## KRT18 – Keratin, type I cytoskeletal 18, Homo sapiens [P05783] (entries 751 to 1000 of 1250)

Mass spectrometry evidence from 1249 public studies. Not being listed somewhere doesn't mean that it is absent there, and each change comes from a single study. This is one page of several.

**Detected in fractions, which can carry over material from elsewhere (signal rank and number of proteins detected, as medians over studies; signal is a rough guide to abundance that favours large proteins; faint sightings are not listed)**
pancreatic ductal adenocarcinoma cells, secretome  no. 230 of 3100 (1 study)
glomerulus, extracellular matrix-enriched fraction  no. 140 of 1100 (1 study)
HEK293 cells, polysome fractions 9-10  no. 230 of 2900 (1 study)
U2OS cells, mitochondria  no. 200 of 2100 (1 study)
HepaRG cells, culture medium  no. 110 of 640 (1 study)
foreskin fibroblasts, nucleus  no. 290 of 4500 (1 study)
MHCC97L cells, extracellular vesicles  no. 170 of 1500 (1 study)
stomach, ultrafiltrate below 10 kDa  no. 180 of 1700 (1 study)
colorectal cancer organoids, culture medium  no. 270 of 3700 (1 study)
HEK293F cells, cytosol  no. 240 of 2900 (1 study)
appendix, lysosome-enriched fraction  no. 210 of 2100 (1 study)
PANC-1 cells, cell surface  no. 180 of 1400 (1 study)
iPSC-derived motor neurons, synaptosomes  no. 270 of 3300 (1 study)
SK-N-AS cells, plasma membrane  no. 340 of 4400 (1 study)
U2OS cells, mitochondrial membranes  no. 320 of 3600 (1 study)
HepG2 cells, culture medium  no. 180 of 1100 (1 study)
blood vessel organoids, secretome  no. 120 of 510 (1 study)
RL95-2 cells, extracellular vesicles  no. 210 of 1400 (1 study)
LAPC-4 cells, extracellular vesicles  no. 430 of 5600 (1 study)
endothelial cells, soluble fraction  no. 140 of 530 (1 study)
H3255 cells, culture medium  no. 170 of 840 (1 study)
primary hepatocytes, culture medium  no. 180 of 870 (1 study)
omentum, extracellular matrix  no. 160 of 730 (1 study)
HEK293 cells, exported nanoparticle-condensate complexes  no. 300 of 2500 (1 study)
SW1573 cells, culture medium  no. 190 of 970 (1 study)
cerebral organoids, extracellular vesicles  no. 220 of 1300 (1 study)
MIA PaCa-2 cells, cell surface  no. 230 of 1300 (1 study)
MDA-MB-231 cells, culture medium  no. 320 of 2700 (3 studies, 260 to 350)
KU812 cells, RNA-binding proteome  no. 240 of 1400 (1 study)
induced pluripotent stem cells, mitochondria-enriched membranes  no. 380 of 3300 (1 study)
HaCaT cells, culture medium  no. 250 of 1300 (1 study)
naive pluripotent stem cells, chromatin  no. 520 of 5600 (1 study)
liver, S9 fraction  no. 200 of 850 (1 study)
H1299 cells, extracellular vesicles  no. 180 of 640 (1 study)
ascites, extracellular vesicles  no. 270 of 1500 (1 study)
K562 cells, mitochondria insoluble fraction  no. 370 of 2700 (1 study)
HEK293 cells, soluble fraction  no. 470 of 4300 (1 study)
BJ fibroblasts, protein aggregates  no. 280 of 1500 (1 study)
HPDE cells, culture medium  no. 320 of 2000 (1 study)
HEK293 cells, cytosol  no. 440 of 3500 (1 study)
iPSC-derived cortical neurons, insoluble fraction  no. 420 of 3200 (1 study)
saliva, extracellular vesicles  no. 260 of 1100 (1 study)
MHCCLM3 cells, extracellular vesicles  no. 300 of 1500 (1 study)
mesenchymal stem cells, culture medium  no. 240 of 950 (1 study)
iPSC-derived cardiomyocytes, culture medium  no. 320 of 1500 (1 study)
HEK293T cells, REEP5-positive ER membrane vesicles  no. 500 of 3700 (1 study)
RPE1 cells, DNA-protein cross-links  no. 380 of 2200 (1 study)
trophectoderm stem cells, extracellular vesicles  no. 410 of 2300 (1 study)
SK-OV-3 cells, extracellular vesicles  no. 290 of 1200 (1 study)
Jurkat cells, extracellular vesicles  no. 340 of 1600 (1 study)
induced pluripotent stem cells, culture medium  no. 350 of 1600 (1 study)
H1975 cells, culture medium  no. 310 of 1200 (1 study)
HEK293F cells, cytoplasm  no. 690 of 5700 (1 study)
seminal plasma, extracellular vesicles  no. 440 of 2200 (1 study)
liver, microsomes  no. 580 of 3800 (1 study)
retina, RIPA buffer extract  no. 640 of 4600 (1 study)
HEK293T cells, SEC61b-positive ER membrane vesicles  no. 400 of 1700 (1 study)
lung, insoluble fraction  no. 360 of 1400 (1 study)
glioblastoma cells, mitochondria-associated membranes  no. 850 of 7500 (1 study)
glomerulus, cellular fraction  no. 490 of 2300 (1 study)
ARPE-19 cells, early endosomes  no. 520 of 2600 (1 study)
kidney tubulointerstitium, cellular fraction  no. 460 of 2000 (1 study)
HEK293 cells, mitochondria  no. 620 of 3600 (6 studies, 69 to 920)
MIHA cells, extracellular vesicles  no. 440 of 1800 (1 study)
mesenchymal stromal cells, extracellular vesicles  no. 490 of 2200 (1 study)
fibroblasts, culture medium  no. 440 of 1700 (1 study)
HepG2 cells, mitochondria  no. 480 of 1700 (1 study)
engineered vascular tissue, ECM-enriched extract (guanidine)  no. 1100 of 7800 (1 study)
HEK293 cells, nucleoplasm  no. 720 of 3400 (1 study)
K562 cells, mitochondria soluble fraction  no. 620 of 2200 (1 study)
retina, lysis buffer extract  no. 920 of 4400 (1 study)
HEK293F cells, microsomes  no. 950 of 3500 (1 study)

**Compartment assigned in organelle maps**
nucleus  U2OS cells, SGBS preadipocytes
plasma membrane (UniProt gives nucleus and cytoplasm)  NCI-H322 cells, iNeurons
chromatin  CFBE41o- cells

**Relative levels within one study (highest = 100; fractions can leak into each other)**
hCMEC/D3 cells crude membranes 100, hCMEC/D3 cells plasma membrane 97, HBMEC/ciB cells plasma membrane 16, HBMEC/ciB cells crude membranes 12
MCF7 cells 100, SK-BR-3 cells 58, LCC2 cells 56, HCC1937 cells 46, down to BT-549 cells 18
MCF7 cells 100, HCC1419 cells 64, BT-20 cells 57, T47D cells 55, down to MDA-MB-157 cells 21
HCC1937 cells 100, SUM185PE cells 83, MDA-MB-468 cells 58, MDA-MB-231 cells 48, down to HCC2157 cells 19
BxPC-3 cells 100, PANC-1 cells 85, HPNE cells 8
induced pluripotent stem cells 100, neural progenitor cells 1, cortical neurons 1
hepatocytes 100, hepatic stellate cells 25, liver sinusoidal endothelial cells 5, Kupffer cells 1
embryoid bodies 100, induced pluripotent stem cells 34, foreskin fibroblasts 12
HT-29 cells 100, induced pluripotent stem cells 8, RKO cells 4
embryoid bodies 100, embryonic stem cells 68, foreskin fibroblasts 47
embryoid bodies 100, embryonic stem cells 33, foreskin fibroblasts 26
MCF7 cells 100, BT-20 cells 30, T47D cells 21, HCC1937 cells 16, down to MDA-MB-415 cells 5
ZR-75 cells extracellular vesicles 100, MCF7 cells extracellular vesicles 72, MDA-MB-453 cells extracellular vesicles 30, MDA-MB-231 cells extracellular vesicles 13
SU.86.86 cells 100, TT cells 19, KYSE-270 cells 14, COR-L24 cells 3
AsPC-1 cells 100, PL45 cells 84, MIA PaCa-2 cells 27, Hs 766T cells 14
2102Ep cells 100, embryonic stem cells 37, foreskin fibroblasts 1
lung alveoli 100, fibroblastic foci 34, mature scar 15
MKN cells 100, NUGC cells 52, HFE cells 1
iPSC-derived endothelial cells 100, induced pluripotent stem cells 20, HUVEC 2
fractions of trophectoderm stem cells: whole 100, nanovesicles 50, extracellular vesicles 3
CAL-33 cells 100, SK-N-AS cells 10, Jurkat cells 3, HEK293T cells 2
SNU-182 cells 100, HuH-6 cells 52, HuH-1 cells 47, Huh7 cells 41, down to SNU-387 cells 9
MCF7 cells 100, A431 cells 41, NCI-H1975 cells 26, K562 cells 7, down to BLM cells 1
pancreatic cancer cell lines culture medium 100, colorectal cancer cell lines culture medium 83, cancer-associated fibroblasts culture medium 52, lung cancer cell lines culture medium 42
Panc 10.05 cells 100, HPAC cells 76, AsPC-1 cells 60, PANC-1 cells 44, down to SW1990 cells 13
A549 cells 100, HepG2 cells 52, MCF7 cells 48, LNCaP cells 19, down to RKO cells 1
SNU-182 cells 100, Huh-6 cells 52, HuH-1 cells 47, Huh7 cells 41, down to SNU-387 cells 9
PANC-1 cells 100, PANC-1 and stellate cell co-culture 85, pancreatic stellate cells 6
PANC-1 cells 100, PANC-1 and stellate cell co-culture 92, pancreatic stellate cells 19
KURAMOCHI cells 100, NIH:OVCAR-3 cells 57, CaOV3 cells 40, JHOC-5 cells 36, down to A2780 cells 1
gastric tumor tissue 100, gastric tumor stroma 4, gastric tumor tissue immune cells 3
K562 cells 100, NOMO-1 cells 3, MOLM-16 cells 1
MDA-MB-231 cells 100, MCF10A cells 93, BT-549 cells 1
fractions of HEK293T cells: REEP5-positive ER membrane vesicles 100, microsomes 3, whole 2
fractions of HEK293T cells: SEC61b-positive ER membrane vesicles 100, whole 29, microsomes 26
fractions of MDA-MB-231 cells: blebbisomes 100, large extracellular vesicles 75, small extracellular vesicles 69, motile vesicles 46

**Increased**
PeS-9 (4 µM, 48 h) vs DMSO vehicle, in human 22Rv1 prostate cancer cells: 2.1x (n=3)
BRAF-inhibitor-resistant A375R vs parental A375, both DMSO-treated, in BRAF-inhibitor-resistant human A375R melanoma cells selected with PLX4032 vs human A375 melanoma cells: 1.5x (n=4)
RTCB knockout vs non-targeting control, both pre-treated with interferon alpha, in human A549 lung adenocarcinoma cells pre-treated with interferon alpha: 1.7x (n=4)
SARS-CoV-2 infection (24 h) vs mock, in human A549-ACE2 cells: 1.6x (n=4)
TLR10 overexpression vs mock control, both in growth medium (day 0), in human ASC/TERT1 adipose-derived mesenchymal stem cells overexpressing TLR10 vs human ASC/TERT1 adipose-derived mesenchymal stem cells carrying an empty vector: 3.5x (n=3)
osteogenic induction for 14 days vs growth medium (day 0), mock control cells, in human ASC/TERT1 adipose-derived mesenchymal stem cells carrying an empty vector: 25x (n=3)
osteogenic induction for 14 days vs growth medium (day 0), control shRNA cells, in human ASC/TERT1 adipose-derived mesenchymal stem cells carrying a control shRNA vector: 20x (n=3)
SARS-CoV-2 infection vs mock, both vehicle-treated, in primary normal human bronchial epithelial cells (NHBE) grown in culture: 1.9x (n=6)
interferon gamma (600 ng/ml, 48 h) vs DMSO vehicle control, in colorectal cancer patient-derived organoid cells expanded in culture: 1.4x (n=3)
doxycycline-induced anti-PRSS35 shRNA vs anti-PRSS35 shRNA without doxycycline (DMSO), in extracellular matrix purified from cultured human dermal fibroblasts with inducible shRNA, treated with sorbitol: 1.7x (n=3)
embryoid bodies vs iPSCs, in embryoid bodies differentiated from human hi12 iPSCs vs human hi12 induced pluripotent stem cells: 2.9x (n=3)
embryoid body differentiation vs undifferentiated stem cells, in embryoid bodies differentiated from human H9 embryonic stem cells vs human H9 embryonic stem cells: 1.5x (n=3)
embryoid body differentiation vs undifferentiated stem cells, in embryoid bodies differentiated from human HS980 embryonic stem cells vs human HS980 embryonic stem cells: 3x (n=3)
Barrett's esophagus vs normal esophagus, in esophageal biopsies from humans: 14x (n=5)
USP18 knockout vs wild type, both treated with IFN, in human HAP1 cells: 8.1x (n=3)
gefitinib-resistant HCC827/GR vs parental HCC827, in human HCC827 lung adenocarcinoma cells: 2x (n=3)
40 µM berberine vs DMSO control, in human HCT116 colon cancer cells: 2.4x (n=3, technical repeats)
Httex1 72Q vs Httex1 16Q, in urea-soluble insoluble fraction of human HEK293 cells transfected with huntingtin exon 1 constructs: 3.3x (n=3)
Httex1 72Q-GFP vs GFP alone, in urea-soluble insoluble fraction of human HEK293 cells transfected with huntingtin exon 1 constructs: 3.4x (n=3)
AAV5 triple transfection (72 h) vs mock transfection, in human FreeStyle 293-F (HEK293) suspension cells: 1.5x (n=3)
KRAS G13D vs wild-type KRAS expression, in human HEK293 Flp-In T-REx cells with tetracycline-induced KRAS-APEX2 fusion: 2x (n=3)
COX6B1 knockout vs wild type, in human HEK293 cells: 1.6x (n=3)
ATP5F1B knockout vs wild type, in human HEK293 cells: 4x (n=3)
SDHA knockout vs control, in human HEK293 cells: 2.3x (n=3)
hypoxia (1% O2, 1 week) vs normoxia (21% O2), in human HEK293 wild-type cells: 2x (n=3)
chronic heat stress 39 °C for 4 days vs 37 °C, wild type, in human HEK293T cells: 1.8x (n=3)
chronic heat stress 39 °C for 4 days vs 37 °C, Hsp90α knockout, in human HEK293T cells: 2.6x (n=3)
chronic heat stress 39 °C for 4 days vs 37 °C, Hsp90β knockout, in human HEK293T cells: 3.4x (n=3)
NDUFB10 knockout vs wild type, in human HEK293T cells: 1.7x (n=3)
MG132 vs DMSO in complete medium, in human HEK293T cells: 2.1x (n=4)
MLN4924 vs DMSO in complete medium, in human HEK293T cells: 2.2x (n=4)
MG132 vs DMSO in cysteine-free medium, in human HEK293T cells: 1.7x (n=4)
PNPLA3-I148M vs wild-type PNPLA3, in human Hep3B hepatoma cells with endogenous PNPLA3 (HiBiT-tagged): 1.5x (n=8)
PNPLA3-I148M vs wild-type PNPLA3, both treated with oleic acid for 16 h, in human Hep3B hepatoma cells with endogenous PNPLA3 (HiBiT-tagged): 1.5x (n=8)
day 20 of HC3X differentiation vs day 0 undifferentiated, in human induced pluripotent stem cells undergoing hepatogenic differentiation: 1.8x (n=4)
HNF4A SUMO consensus motif mutant (K365R, D367A) vs wild type, at day 9, in hepatic progenitor cells (day 9 of differentiation) derived from human embryonic stem cells: 1.6x (n=4)
CD44 siRNA knockdown vs control, in human Hs578T breast cancer cells: 1.4x (n=3)
ionizing radiation-induced senescence vs proliferating cells, in human hTERT RPE-1 retinal pigment epithelial cells: 4.7x (n=4)
dengue virus 2 infection vs mock, in empty-vector control cells, in human Huh7.5 hepatoma cells transduced with lentivirus: 2x (n=5)
induced hepatocytes vs iPSCs, both control, in induced hepatocytes differentiated from human iPSCs in culture vs human induced pluripotent stem cells: 3.7x (n=5)
iPSC-derived endothelial cells (day 21) vs undifferentiated iPSCs, in human iPSC-derived endothelial cells vs human induced pluripotent stem cells: 5.2x (n=3)
day 17 of differentiation vs day 0, in human induced pluripotent stem cells differentiated into keratinocytes in culture: 17x (n=5)
day 4 of differentiation vs day 0 iPSCs, in human Ff-I01 iPSCs differentiated into hepatocyte-like cells in 2D culture: 3.9x (n=2)
day 7 of differentiation vs day 0 iPSCs, in human Ff-I01 iPSCs differentiated into hepatocyte-like cells in 2D culture: 7.9x (n=3)
day 9 of differentiation vs day 0 iPSCs, in human Ff-I01 iPSCs differentiated into hepatocyte-like cells in 2D culture: 4.7x (n=3)
day 11 of differentiation vs day 0 iPSCs, in human Ff-I01 iPSCs differentiated into hepatocyte-like cells in 2D culture: 3x (n=3); this study has 3 more such comparisons
chronic BRAF-inhibitor resistant vs parental, both DMSO-treated, in human K029A melanoma cells: 6.7x (n=3)
PMA vs untreated, in SNORD127-inactivated cells, in human K562 cells with SNORD127 gene inactivated: 5x (n=3)
PMA vs untreated, in SNORD98-inactivated cells, in human K562 cells with SNORD98 gene inactivated: 3.8x (n=4)
PMA vs untreated, in SNORD91A-inactivated cells, in human K562 cells with SNORD91A gene inactivated: 3.8x (n=4)
CDS2 knockout vs control sgRNA, in human K562 leukemia cells: 1.6x (n=4)
imatinib-resistant ImR vs parental K562, both drug-free, in human K562 chronic myeloid leukemia cells and their imatinib-resistant derivative ImR: 1.7x (n=4)
10-fold excess cysteine vs complete medium (24 h), in human K562 cells: 1.6x (n=4)
chromophobe renal cell carcinoma tumour vs adjacent healthy kidney tissue, in adjacent non-tumour kidney tissue from patients with chromophobe renal cell carcinoma: 4.5x (n=10)
hypoxia (1% O2, 48 h) then 5-day normoxic recovery vs normoxia at day 25, in iPSC-derived kidney organoids at day 25 of differentiation: 1.7x (n=4)
severe alcohol-related hepatitis vs healthy liver, in RIPA-soluble protein fraction of human liver tissue: 2.9x (n=11)
alcohol-related cirrhosis vs healthy liver, in RIPA-soluble protein fraction of human liver tissue: 1.9x (n=11)
severe alcohol-related hepatitis vs alcohol-related cirrhosis, in RIPA-soluble protein fraction of human liver tissue: 1.6x (n=12)
NASH vs healthy liver, in liver biopsies from adults: 5.7x (n=4)
LNCaP prostate cancer cells vs benign RWPE-1 cells, both in MEM, in human LNCaP prostate cancer cells vs human RWPE-1 benign prostate epithelial cells: 4.3x (n=3)
10 nM R1881 vs ethanol vehicle, in human LNCaP cells grown in charcoal-stripped serum medium: 5.7x (n=3)
compound T (48 h) vs DMSO, in human LNCaP cells: 2x (n=3)
idiopathic pulmonary fibrosis vs non-ILD control, in insoluble ECM fraction of human lung tissue: 6.4x (n=5)
lung adenocarcinoma vs squamous cell carcinoma, in formalin-fixed paraffin-embedded non-small cell lung cancer tissue: 3.7x (n=14)
co-culture with neural progenitor cells vs spheroids alone, in human MCF-7 breast cancer cells FACS-sorted from 3D spheroids: 1.6x (n=4)
palbociclib (7 days) vs DMSO, in serum-containing medium, in human MDA-MB-231 breast cancer cells: 3.3x (n=2)
palbociclib (7 days) vs DMSO, serum-free medium for the last 24 h, in human MDA-MB-231 breast cancer cells: 3x (n=3)
palbociclib (7 days) vs DMSO, in serum-free culture medium of human MDA-MB-231 breast cancer cells: 2.7x (n=3)
PMA vs untreated, in human MO3.13 oligodendroglial cell line: 1.5x (n=3)
radioresistant OE33R vs parental radiosensitive OE33P, in human OE33 oesophageal adenocarcinoma cells: 1.6x (n=4)
RMC-7977 (168 h) vs DMSO, in human PANC-1 pancreatic cancer cells: 1.9x (n=3)
day 59 duct-like organoids vs day 13 pancreatic progenitors, in pancreatic cells differentiated in vitro from human embryonic stem cell line HUES8: 1.6x (n=3)
500 nM brequinar (7 days) vs DMSO, in human PaTu-8902 pancreatic cancer cells: 1.5x (n=3)
5 uM brequinar (7 days) vs DMSO, in human PaTu-8902 pancreatic cancer cells: 2x (n=3)
5 uM brequinar (24 h) vs DMSO, in human PaTu-8988T pancreatic cancer cells: 1.4x (n=3)
long-term zinc treatment vs untreated, in human PC-3 prostate cancer cells: 4x (n=3)
PC3 prostate cancer cells vs benign RWPE-1 cells, both in MEM, in human PC3 prostate cancer cells vs human RWPE-1 benign prostate epithelial cells: 2.8x (n=3)
long-term IFN-beta selection vs long-term mock treatment, in immortalised non-neoplastic human PH5CH hepatocytes after six weeks of culture followed by a recovery period: 1.9x (n=3)
prostate cancer (all five grades pooled) vs benign prostatic hyperplasia, in prostate tissue from men after radical prostatectomy: 2x (n=5)
hypoxia (1% O2, 24 h) vs normoxia (20% O2, 24 h), in primary proximal tubular epithelial cells cultured from human kidney: 1.4x (n=3)
doxycycline-induced EWSR1-FLI1 knockdown vs untreated, in human RD-ES Ewing sarcoma cells with doxycycline-inducible EWSR1-FLI1 shRNA: 1.8x (n=3)
12 h after enzymatic dissociation vs undissociated monolayer, in human induced pluripotent stem cell-derived retinal pigment epithelium monolayers: 1.4x (n=3)
48 h after enzymatic dissociation vs undissociated monolayer, in human induced pluripotent stem cell-derived retinal pigment epithelium monolayers: 1.3x (n=3)
palbociclib 6 days vs 2 days, in human RPE1 cells arrested in G1 with palbociclib: 1.8x (n=3)
palbociclib alone (enlarged) vs palbociclib plus Torin1 for 6 days, in human RPE1 cells arrested in G1 with palbociclib: 1.4x (n=3)
10 µM TBBPA vs DMSO (8 days), in in vitro differentiated human SGBS adipocytes: 1.6x (n=4)
500 nM decitabine vs untreated, in human SKOV3-IP1 ovarian cancer cells: 1.5x (n=3)
primary ciliary dyskinesia vs cystic fibrosis before therapy, in sputum of adults and adolescents: 1.8x (n=29)
MZ1-resistant vs parental, in human SUM159 breast cancer cells: 2.8x (n=4)
postoperative leakage vs no leakage, day 1 after surgery, in postoperative abdominal drain fluid from patients after pancreatic surgery: 1.9x (n=14)
Sertoli cell only syndrome vs obstructive azoospermia with normal spermatogenesis, in formalin-fixed paraffin-embedded testis biopsies from men with azoospermia: 2.2x (n=9)
2% DMSO vs N2B27 medium without DMSO, in human naive pluripotent stem cells differentiated in 2D culture toward trophectoderm: 1.6x
H2O2 (20 min) vs untreated, in chromatin fraction of human U2OS cells: 1.5x (n=4)
H2O2 (60 min) vs untreated, in chromatin fraction of human U2OS cells: 1.6x (n=4)
IFN-γ (24 h) vs untreated control at 24 h, in human U-2 OS osteosarcoma cells: 2x (n=3)
recipients 4 weeks after transplantation vs donors before transplantation, in urine of people in living kidney transplantation: 4.8x (n=23)
1 nM R1881 for 28 h vs DMSO, in human VCaP prostate cancer cells after 2 days in hormone-deprived medium: 1.5x (n=3)
TA shRNA knockdown vs wild type (10 days), in human WaGa Merkel cell carcinoma cells: 1.7x (n=3)
etoposide-resistant WERI-ETOR vs parental WERI-RB1, in human WERI-RB1 retinoblastoma cells: 3x (n=5)

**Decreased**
long-term zinc treatment vs untreated, in human 22Rv1 prostate cancer cells: 2.3x (n=3)
PTGES3 CRISPRi knockdown vs control sgRNA, in human 22Rv1 prostate cancer cells expressing CRISPRi: 1.8x (n=3)
dBET6-resistant vs parental, in human A1847 ovarian cancer cells: 3.9x (n=4)
thalidomide-degrader-resistant vs parental, in human A1847 ovarian cancer cells: 4.5x (n=4)
gemcitabine plus JNK-IN-8 vs gemcitabine alone, in human A375 melanoma cells: 1.6x (n=3)
vemurafenib (24 h) vs untreated, in human A375 melanoma cells: 1.9x (n=3)
perihilar cholangiocarcinoma vs intrahepatic cholangiocarcinoma on normal liver, in fresh-frozen tumour tissue from patients with liver or bile duct cancers: 12x (n=5)
adipogenic differentiation (14 days) vs undifferentiated, in human bone marrow-derived mesenchymal stromal cells expanded in culture: 2.8x (n=5)
BT-549 triple-negative breast cancer cells vs non-tumorigenic MCF-10A cells, in human BT-549 breast cancer cells vs human MCF-10A breast epithelial cells: 200x (n=9)
3D culture vs 2D culture, in human C3A hepatocellular carcinoma cells: 2.1x (n=3)
ERRα shRNA knockdown vs control shRNA, in human Caki-1 clear cell renal carcinoma cells: 1.6x (n=3)
day 25 vs day 0 of differentiation, in human cerebral organoids derived from stem cells: 2.7x (n=4)
day 43 vs day 0 of differentiation, in human cerebral organoids derived from stem cells: 4.7x (n=4)
day 70 vs day 0 of differentiation, in human cerebral organoids derived from stem cells: 5.4x (n=4)
day 120 vs day 0 of differentiation, in human cerebral organoids derived from stem cells: 6.3x (n=4)
cortical organoids (IDMA medium) vs undifferentiated iPSCs, in 10-week cortical organoids differentiated from human induced pluripotent stem cells vs human induced pluripotent stem cells (UCLiOO017-A-1 line): quantified only in iPSC (n=3)
Plasmax vs DMEM culture medium, in human CRL-1620 brain cancer cells: 1.5x (n=3)
Plasmax vs EMEM culture medium, in human CRL-1620 brain cancer cells: 1.7x (n=3)
STOML2 knockout vs wild type, in mitochondria isolated from cultured human cells: 1.6x (n=3)
14 days of differentiation (PBS) vs undifferentiated, in human neural stem cells differentiated in culture for 14 days vs human neural stem cells in culture: quantified only in undifferentiated (n=3)
rosiglitazone vs solvent control, in adipocytes differentiated in culture from stromal vascular fraction cells of human subcutaneous adipose tissue: 12x (n=7)
filaggrin shRNA knockdown vs scrambled shRNA control, in human HaCaT keratinocyte cells transduced with lentiviral shRNA: 1.9x (n=4)
L444P GCase overexpression vs empty vector, in human Flp-In T-REx HEK293 cells inducibly expressing V5-FLAG-tagged GCase or empty vector: 1.5x (n=2)
ATPAF1, ATPAF2 and FMC1 triple knockout vs wild type, in mitoplasts from human HEK293 cells: 1.7x (n=2)
follistatin vs untreated, in human embryonic stem cell-derived skeletal muscle myotubes (GENEA016 line) differentiated in culture: 1.5x (n=3)
HCMV infection (48 h) vs mock, in ZAP knockout cells, in human HFF-1 foreskin fibroblasts: 1.5x (n=4)
replicative senescent vs proliferative, in NP-40-insoluble fraction of human IMR90 lung fibroblasts: 5.3x (n=4)
replicative senescent vs proliferative, both ATP-supplemented, in NP-40-insoluble fraction of human IMR90 lung fibroblasts: 5.5x (n=4)
replicative senescent vs proliferative, in NP-40-soluble fraction of human IMR90 lung fibroblasts: 3.9x (n=4)
replicative senescent vs proliferative, both ATP-supplemented, in NP-40-soluble fraction of human IMR90 lung fibroblasts: 4.2x (n=4)
replicative senescent vs proliferative, in total lysate of human IMR90 lung fibroblasts: 4.7x (n=4)
replicative senescent vs proliferative cells, in human IMR90 lung fibroblasts: 1.8x (n=4)
replicative senescence vs proliferative cells, in human IMR90 lung fibroblasts: 5.3x (n=4)
replicative senescence vs proliferative, in human IMR90 lung fibroblasts: 4.8x (n=4)
replicative senescence vs proliferative, both treated with 8 uM Bortezomib for 4 h, in human IMR90 lung fibroblasts: 5.2x (n=4)
Ngn2-induced neurons (18 days) vs hiPSCs, in human hiPSC-derived Ngn2-induced neurons vs human hiPSCs: 25x (n=2)
9 days of differentiation vs undifferentiated iPSCs, in human iPSC-derived NGN2-induced glial-free excitatory neurons (igNeurons) differentiated from iPSCs: 7.9x (n=3)
day 40 neurons vs undifferentiated iPSCs, in human iPSC-derived NGN2-induced glial-free excitatory neurons (igNeurons) differentiated from iPSCs: 4.2x (n=3)
day 7 of neuronal induction vs undifferentiated iPSCs, in human iPSC-derived cells carrying doxycycline-inducible NGN2, cultured feeder-free: 3.4x (n=3)
day 14 of neuronal induction vs undifferentiated iPSCs, in human iPSC-derived cells carrying doxycycline-inducible NGN2, cultured feeder-free: 5.5x (n=3)